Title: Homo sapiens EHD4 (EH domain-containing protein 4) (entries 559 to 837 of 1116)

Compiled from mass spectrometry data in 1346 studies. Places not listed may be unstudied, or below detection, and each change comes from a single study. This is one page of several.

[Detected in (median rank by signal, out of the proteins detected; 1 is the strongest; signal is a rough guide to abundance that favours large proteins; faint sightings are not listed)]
proximal colon; rank 1000 of 1600 (1 study)
urine; rank 1300 of 2200 (5 studies, 580 to 1500)
KG-1a cells; rank 2000 of 6000 (1 study)
vertebra; rank 2000 of 5700 (1 study)
granulosa cells; rank 2000 of 5700 (1 study)
Mono-Mac-6 cells; rank 2100 of 6000 (1 study)
NCI-H838 cells; rank 1500 of 3100 (1 study)
OVSAHO cells; rank 1900 of 5000 (1 study)
EBC-1 cells; rank 1900 of 5000 (2 studies, 1800 to 2000)
sperm; rank 1800 of 4500 (6 studies, 710 to 3100)
N/TERT-1 keratinocytes; rank 2200 of 6900 (1 study)
OMM2.5 cells; rank 1600 of 3400 (1 study)
SK-MEL-239 cells; rank 1900 of 4700 (1 study)
skeletal muscle; rank 1500 of 2900 (8 studies, middle half 1200 to 1700)
RMG-1 cells; rank 1400 of 2500 (1 study)
pericytes (Homo sapiens with Human immunodeficiency virus 1 with Severe acute respiratory syndrome coronavirus 2); rank 2200 of 6500 (1 study)
pericytes; rank 2200 of 6500 (1 study)
jejunal enterocytes; rank 2200 of 6200 (1 study)
anterior lens capsule; rank 2000 of 5500 (1 study)
SH-SY5Y cells; rank 2400 of 7500 (12 studies, middle half 1800 to 2900)
HepaRG cells; rank 1300 of 2300 (2 studies, 1200 to 1500)
amnion; rank 1300 of 2100 (1 study)
neural stem cells; rank 2600 of 8400 (2 studies, 1700 to 3500)
LP-1 cells; rank 2500 of 8100 (1 study)
pericytes (Homo sapiens with Severe acute respiratory syndrome coronavirus 2); rank 2300 of 6500 (1 study)
BeWo b30 cells; rank 1800 of 4000 (1 study)
A549-ACE2 cells; rank 2100 of 5700 (3 studies, 1600 to 3100)
bone marrow leukemic blasts; rank 1300 of 2200 (1 study)
blood neutrophils; rank 1800 of 4000 (7 studies, 1200 to 2500)
soleus muscle; rank 1700 of 3600 (1 study)
Huh-7 Lunet cells; rank 1500 of 2700 (1 study)
QBI-293 cells; rank 2400 of 7000 (1 study)
HEK293 Flp-In cells; rank 2600 of 8400 (1 study)
induced hepatocytes; rank 2200 of 5900 (1 study)
alveolar type 2 epithelial cells; rank 1500 of 2600 (1 study)
regulatory T cells; rank 1600 of 3100 (1 study)
SW48 cells; rank 1700 of 3400 (1 study)
HK-2 cells; rank 2000 of 4600 (2 studies, 1700 to 2200)
meningioma; rank 1300 of 2100 (1 study)
22Rv1 cells; rank 2200 of 5600 (6 studies, 1500 to 2800)
hESC-derived organoids; rank 2500 of 7200 (1 study)
Huh7 cells (Homo sapiens with Severe acute respiratory syndrome coronavirus 2); rank 2200 of 5900 (2 studies, 1900 to 2600)
ME-1 cells; rank 2200 of 5800 (1 study)
prostate; rank 1500 of 2500 (3 studies, 1400 to 1600)
K562 cells; rank 2300 of 6200 (19 studies, middle half 2100 to 3100)
Jurkat cells; rank 2400 of 6700 (12 studies, middle half 1900 to 2900)
LUHMES cells; rank 2000 of 4700 (2 studies, 1700 to 2400)
HUVEC-CS cells; rank 2300 of 5900 (1 study)
AML blasts; rank 2300 of 5800 (2 studies, 1800 to 2700)
uterine fluid; rank 1500 of 2400 (1 study)
Tig120 fibroblasts; rank 1800 of 3500 (1 study)
embryonic stem cells; rank 2600 of 7200 (5 studies, 1500 to 3400)
CHP-212 cells; rank 1300 of 1900 (1 study)
blood; rank 1800 of 3400 (1 study)
SK-N-SH cells (Homo sapiens with Japanese encephalitis virus); rank 1700 of 3200 (1 study)
RS4;11 cells; rank 2300 of 5800 (1 study)
HepG2 cells; rank 2500 of 6700 (17 studies, middle half 2100 to 3000)
OPM-2 cells; rank 2800 of 8100 (1 study)
NT2-D1 cells; rank 2100 of 4800 (1 study)
UPMM2 cells; rank 1700 of 3000 (1 study)
WPMY-1 cells; rank 1700 of 3100 (1 study)
CD34+ hematopoietic stem/progenitor cells; rank 2600 of 7000 (1 study)
T2 cells; rank 2100 of 4700 (1 study)
skeletal muscle fibers; rank 1600 of 2800 (2 studies, 1300 to 2000)
meibomian gland carcinoma cells; rank 1900 of 3800 (1 study)
hepatocytes; rank 2100 of 4500 (5 studies, 1400 to 2800)
gingival crevicular fluid (Homo sapiens with microbial community); rank 1500 of 2500 (1 study)
GSC456 glioblastoma stem cells; rank 2600 of 7000 (1 study)
epithelial cells; rank 1700 of 2900 (1 study)
MM6 cells; rank 2400 of 5900 (1 study)
RERF-LC-KJ cells; rank 1800 of 3300 (1 study)
LOUCY cells; rank 1900 of 3600 (1 study)
white matter; rank 2300 of 5200 (2 studies, 1800 to 2800)
medulloblastoma; rank 2800 of 7700 (2 studies, 2300 to 3200)
CA1 region of hippocampus; rank 2300 of 5300 (1 study)
brainstem organoids; rank 1800 of 3000 (1 study)
Expi293F cells; rank 1900 of 3400 (1 study)
LS174T cells; rank 2200 of 4700 (2 studies, 2000 to 2500)
iPSC-derived cardiomyocyte differentiation culture; rank 2100 of 4400 (1 study)
UPMM3 cells; rank 1900 of 3200 (1 study)
NB1 cells; rank 3000 of 8300 (2 studies, 2300 to 3700)
LM3 cells; rank 2400 of 5300 (1 study)
epidermal keratinocytes; rank 1900 of 3400 (2 studies, 1500 to 2400)
naive T cells; rank 2400 of 5400 (1 study)
bone marrow plasma cells; rank 2600 of 5900 (1 study)
pelvis; rank 2500 of 5400 (1 study)
thrombus; rank 1600 of 2300 (1 study)
brown adipocytes; rank 1900 of 3100 (1 study)
prostate tumor orthograft (Homo sapiens with Mus musculus); rank 1700 of 2700 (1 study)
SET-2 cells; rank 2600 of 5900 (1 study)
Purkinje cells; rank 2000 of 3400 (1 study)
conventional CD4+ T cells; rank 1800 of 3000 (1 study)
midbrain organoids; rank 2700 of 6300 (1 study)
MCF7-TR cells; rank 1900 of 3100 (1 study)
HCT-15 cells; rank 2600 of 5900 (2 studies, 1900 to 3300)
JeKo-1 cells; rank 2500 of 5500 (1 study)
ChiPS4 cells; rank 2100 of 3900 (1 study)
neutrophils; rank 2000 of 3200 (3 studies, 1400 to 2000)
vertebra bone marrow; rank 2500 of 5400 (1 study)
HEL92.1.7 cells; rank 2600 of 5800 (1 study)
SK-N-SH cells (Homo sapiens with West Nile virus); rank 2000 of 3200 (1 study)
HSMM-C3 cells; rank 2200 of 4100 (1 study)
brain; rank 2600 of 5700 (2 studies, 2500 to 2800)
CuFi-5 cells; rank 2100 of 3700 (1 study)
cortical plate; rank 1800 of 2600 (1 study)
choroid plexus organoids; rank 2800 of 6300 (1 study)
valve interstitial cells; rank 3100 of 7600 (1 study)
H1975 cells; rank 1900 of 3000 (1 study)
HMy2.C1R cells; rank 3100 of 7700 (1 study)
substantia nigra; rank 2600 of 5200 (1 study)
pancreatic ductal adenocarcinoma xenograft (Homo sapiens with Mus musculus); rank 1900 of 2800 (1 study)
skin tumor; rank 2900 of 6500 (1 study)
PL-21 cells; rank 2700 of 5700 (1 study)
hippocampus; rank 2500 of 4700 (2 studies, 2200 to 2800)
pelvis bone marrow; rank 2700 of 5500 (1 study)
pluripotent stem cells; rank 2700 of 5600 (1 study)
skull bone marrow; rank 2400 of 4300 (1 study)
peripheral blood leukemia cells; rank 2800 of 5600 (3 studies, 2600 to 4000)
MIA PaCa-2 cells; rank 2700 of 5200 (7 studies, 700 to 3300)
craniopharyngioma; rank 2200 of 3600 (1 study)
leukemic stem/progenitor cells; rank 3300 of 7800 (1 study)
brainstem; rank 2400 of 4000 (1 study)
OCI-AML2 cells; rank 2900 of 6100 (1 study)
KCNR cells; rank 3500 of 8700 (1 study)
Huh7 xenograft tumor (Homo sapiens with Mus musculus); rank 2500 of 4400 (1 study)
H4 neuroglioma cells; rank 2200 of 3500 (1 study)
high-grade glioma; rank 2200 of 3500 (2 studies, 1600 to 2800)
prefrontal cortex; rank 3500 of 8500 (1 study)
SCC-25 cells; rank 2200 of 3300 (1 study)
CD3+ T cells; rank 2100 of 3100 (1 study)
KBM-7 cells; rank 3400 of 7500 (1 study)
HSC-6 cells; rank 2200 of 3200 (1 study)
acute myeloid leukemia cells; rank 2600 of 4300 (1 study)
HepAD38 cells; rank 2600 of 4400 (1 study)
A549 cells (Homo sapiens with Human adenovirus C serotype 5); rank 3000 of 5600 (1 study)
cerebral cortex; rank 3000 of 5500 (4 studies, 2500 to 3700)
OV231 cells; rank 3400 of 7200 (1 study)
kidney organoids; rank 2600 of 4200 (1 study)
pancreatic cancer cells; rank 3200 of 6300 (3 studies, 1900 to 3400)
UM-UC-3 cells; rank 2600 of 4100 (2 studies, 1900 to 3400)
cerebral organoids; rank 3500 of 7200 (4 studies, 2500 to 4200)
mobilized peripheral blood CD34+ cells; rank 3700 of 8300 (1 study)
2-cell embryo; rank 3200 of 6100 (1 study)
iPSC-derived neurons; rank 3400 of 6800 (4 studies, 2100 to 4700)
VCaP cells; rank 3300 of 6300 (2 studies, 3100 to 3400)
UT-7 cells; rank 3200 of 5900 (1 study)
NCI-H660 cells; rank 4000 of 9500 (1 study)
intracellular in epithelial cells (Pseudomonas aeruginosa with Homo sapiens); rank 2700 of 4200 (1 study)
germinal vesicle oocytes; rank 3200 of 6000 (1 study)
MOLT-4 cells; rank 3100 of 5600 (2 studies, 2900 to 3300)
AMO-1 cells; rank 3000 of 5300 (1 study)
OCI-AML5 cells; rank 3200 of 5900 (1 study)
H460 cells; rank 3400 of 6500 (1 study)
A549-ACE2 cells (Homo sapiens with Severe acute respiratory syndrome-related coronavirus); rank 3200 of 5700 (1 study)
peripheral blood AML blasts; rank 3200 of 5500 (1 study)
ML-2 cells; rank 3300 of 5800 (1 study)
VL-17A cells; rank 3400 of 6100 (1 study)
temporal cortex; rank 3000 of 4800 (2 studies)
MAST109 cells; rank 4000 of 8700 (1 study)
SIG-M5 cells; rank 3300 of 5800 (1 study)
iPSC-derived cortical neurons; rank 3000 of 4600 (1 study)
RH36 cells; rank 2900 of 4300 (1 study)
entorhinal cortex; rank 3100 of 4800 (1 study)
NB4 cells; rank 3400 of 6000 (1 study)
neural progenitor cells; rank 3800 of 7300 (3 studies, 1400 to 5100)
Kasumi-1 cells; rank 2900 of 4200 (1 study)
diffuse intrinsic pontine glioma cells; rank 2900 of 4100 (1 study)
AML cells; rank 3500 of 6000 (3 studies, 1200 to 4600)
MUTZ-3 cells; rank 2900 of 4200 (1 study)
hippocampal graft (Homo sapiens with Mus musculus); rank 4000 of 7600 (1 study)
induced neurons; rank 4000 of 7600 (3 studies, 3900 to 4600)
MV4-11 cells; rank 3800 of 7000 (4 studies, 2200 to 4200)
prostate cancer organoids; rank 4000 of 7100 (1 study)
PLB-985 cells; rank 3700 of 5900 (1 study)
iPSC-derived neural cells; rank 4400 of 8300 (1 study)
Mast97 cells; rank 4600 of 8700 (1 study)
BE(2)-C cells; rank 4300 of 7400 (1 study)
OCI-AML3 cells; rank 3900 of 6000 (1 study)
SK-N-BE(2) cells; rank 4400 of 7600 (1 study)
differentiated neural progenitor cells; rank 4100 of 5900 (1 study)
COR-L24 cells; rank 5300 of 8500 (1 study)
TT cells; rank 5400 of 8100 (1 study)

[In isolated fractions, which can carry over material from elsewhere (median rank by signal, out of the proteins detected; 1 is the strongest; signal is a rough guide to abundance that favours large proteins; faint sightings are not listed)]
glioma cells, extracellular vesicles; rank 38 of 980 (1 study)
SW480 cells, extracellular vesicles; rank 52 of 1600 (2 studies, 39 to 66)
OMM2.5 cells, extracellular vesicles; rank 53 of 1600 (1 study)
nasal epithelial cells, mucus; rank 97 of 4000 (1 study)
786-O cells, extracellular vesicles; rank 47 of 690 (1 study)
bronchial epithelial cells, mucus; rank 110 of 4000 (1 study)
BxPC-3 cells, extracellular vesicles (Homo sapiens with Rattus norvegicus); rank 72 of 960 (1 study)
NCI-H358 cells in decellularized lung scaffold, extracellular matrix extract (Homo sapiens with Rattus norvegicus); rank 140 of 3000 (1 study)
HT-29 cells, extracellular vesicles; rank 120 of 2300 (1 study)
C91/PL cells, virions (Homo sapiens with Human T-lymphotropic virus 1); rank 120 of 2100 (1 study)
amniotic fluid, extracellular vesicles; rank 160 of 3400 (3 studies, 75 to 230)
SK-OV-3 cells, extracellular vesicles; rank 100 of 1200 (1 study)
HUVEC, extracellular matrix deposit; rank 120 of 1700 (1 study)
iPSC-derived astrocytes, extracellular vesicles; rank 190 of 3600 (1 study)
COLO 205 cells, extracellular vesicles; rank 150 of 2100 (1 study)
A3.01 cells, extracellular vesicles; rank 92 of 770 (1 study)
HIPEC cells, extracellular vesicles; rank 160 of 2200 (1 study)
BxPC-3 cells, extracellular vesicles; rank 210 of 3600 (2 studies, 88 to 330)
Caco-2 cells, extracellular vesicles; rank 150 of 1700 (1 study)
metastatic melanoma tissue, extracellular vesicles; rank 280 of 6000 (1 study)
regulatory T cells, extracellular vesicles; rank 110 of 840 (1 study)
SK-MEL-147 cells, extracellular vesicles; rank 86 of 500 (1 study)
HIPEC cells, extracellular vesicles (Homo sapiens with Human betaherpesvirus 5); rank 190 of 2300 (1 study)
bronchial epithelial cells, apical secretome; rank 89 of 500 (1 study)
cardiac progenitor cells, extracellular vesicles; rank 120 of 960 (2 studies, 120 to 130)
seminal plasma, extracellular vesicles; rank 200 of 2200 (1 study)
HEK293T cells, lysosomes; rank 220 of 2700 (1 study)
fibroblasts, culture medium; rank 160 of 1300 (1 study)
iPSC-derived astrocytes, extracellular vesicles (Homo sapiens with JC polyomavirus); rank 260 of 3600 (1 study)
CD4+ T cells, extracellular vesicles; rank 140 of 1000 (1 study)
PC-3 cells, extracellular vesicles; rank 140 of 1000 (3 studies, 63 to 620)
carotid atherosclerotic plaque, extracellular vesicles; rank 140 of 900 (1 study)
aortic valve, extracellular vesicles; rank 140 of 900 (1 study)
Expi293F cells, extracellular vesicles; rank 250 of 2900 (1 study)
urine, extracellular vesicles; rank 170 of 1100 (9 studies, middle half 100 to 300)
SHEP21N cells, membranes; rank 300 of 3200 (1 study)
skin fibroblasts, extracellular vesicles; rank 130 of 520 (1 study)
MCF10A cells, extracellular vesicles; rank 250 of 2100 (1 study)
H1299 cells, extracellular vesicles; rank 140 of 640 (1 study)
YTS-1 cells, extracellular vesicles; rank 120 of 410 (1 study)
breast adipose tissue, extracellular vesicles; rank 280 of 2300 (1 study)
MOLM-14 cells, extracellular vesicles; rank 320 of 2800 (1 study)
LAPC-4 cells, extracellular vesicles; rank 480 of 5600 (1 study)
trophectoderm stem cells, extracellular vesicles; rank 300 of 2300 (1 study)
PANC-1 cells, extracellular vesicles; rank 320 of 2500 (1 study)
endothelial cells, extracellular vesicles; rank 220 of 1100 (1 study)
EBV B lymphoblastoid cells, cell surface; rank 340 of 2700 (1 study)
fibroblasts, organelles (Homo sapiens with Murine respirovirus); rank 550 of 6700 (1 study)
myoblasts, membranes; rank 370 of 3000 (1 study)
Capan-2 cells, culture medium; rank 160 of 560 (1 study)
PC-3 cells, membranes; rank 460 of 4600 (1 study)
T cells, extracellular vesicles; rank 160 of 560 (1 study)
HCT116 cells, extracellular vesicles; rank 300 of 1800 (1 study)
lung, soluble fraction; rank 330 of 2300 (1 study)
LNCaP cells, extracellular vesicles; rank 430 of 3800 (1 study)
CD8+ T cells, extracellular vesicles; rank 170 of 580 (1 study)
BEAS-2B cells, nucleus; rank 420 of 3600 (1 study)
vascular smooth muscle cells, extracellular vesicles; rank 200 of 740 (1 study)
AGS cells, extracellular vesicles (Homo sapiens with Helicobacter pylori); rank 300 of 1600 (1 study)
HEK293T cells, extracellular vesicles; rank 360 of 2300 (4 studies, 220 to 640)
HEK293 cells, polysome fractions 9-10; rank 410 of 2900 (1 study)
fibroblasts, organelles; rank 630 of 6700 (1 study)
natural killer cells, extracellular vesicles; rank 210 of 700 (1 study)
aorta, whole extract; rank 280 of 1200 (1 study)
AGS cells, extracellular vesicles; rank 300 of 1400 (1 study)
saliva, extracellular vesicles; rank 290 of 1100 (1 study)
umbilical vein endothelial cells, mitochondria (Homo sapiens with Acinetobacter baumannii); rank 440 of 2600 (1 study)
aorta, anion exchange late peak; rank 310 of 1200 (1 study)
MDA-MB-231 cells, extracellular vesicles; rank 400 of 2000 (4 studies, 41 to 530)
primary NK cells, extracellular vesicles; rank 380 of 1700 (1 study)
MCF-7 cells, extracellular vesicles; rank 430 of 2100 (1 study)
RPE1 cells, DNA-protein cross-links; rank 440 of 2200 (1 study)
iPSC-derived cardiac fibroblast matrix, decellularized extracellular matrix; rank 720 of 5700 (1 study)
MDA-MB-231 cells, nucleus; rank 650 of 4600 (1 study)
HCT116 cells, nucleus; rank 660 of 4700 (1 study)
MRC-5 cells, membranes; rank 520 of 2800 (1 study)
plasma cells, cell surface; rank 580 of 3500 (1 study)
aorta, heparin cation exchange peak; rank 430 of 1900 (1 study)
HEK293 cells, mitochondria; rank 870 of 6900 (3 studies, 860 to 2100)
RT4 cells, amyloid fraction; rank 380 of 1300 (1 study)
RL95-2 cells, extracellular vesicles; rank 410 of 1400 (1 study)
kidney tubulointerstitium, extracellular matrix-enriched fraction; rank 430 of 1500 (1 study)
virions (Human betaherpesvirus 5 with Homo sapiens); rank 470 of 1800 (1 study)
brain microvascular endothelial cells, extracellular vesicles; rank 440 of 1500 (3 studies, 320 to 460)
LoVo cells, extracellular vesicles; rank 520 of 2000 (1 study)
kidney tubulointerstitium, cellular fraction; rank 550 of 2000 (1 study)
fibroblasts, nucleus (Homo sapiens with Murine respirovirus); rank 1000 of 6600 (1 study)
fibroblasts, nucleus; rank 1000 of 6600 (1 study)
ascites, extracellular vesicles; rank 720 of 2900 (1 study)
HEK293 cells, polysome fractions 11-20; rank 630 of 2300 (1 study)
fibroblasts, cytosol (Homo sapiens with Murine respirovirus); rank 1000 of 5900 (1 study)
foreskin fibroblasts, cytoplasm; rank 1100 of 5900 (1 study)
U2OS cells, mitochondrial membranes; rank 850 of 3600 (1 study)
glomerulus, cellular fraction; rank 680 of 2300 (1 study)
NCI-H358 tumoroids, extracellular matrix extract; rank 720 of 2500 (1 study)
fibroblasts, cytosol; rank 1100 of 6100 (1 study)
Huh7 cells, cytoplasm; rank 1100 of 5700 (1 study)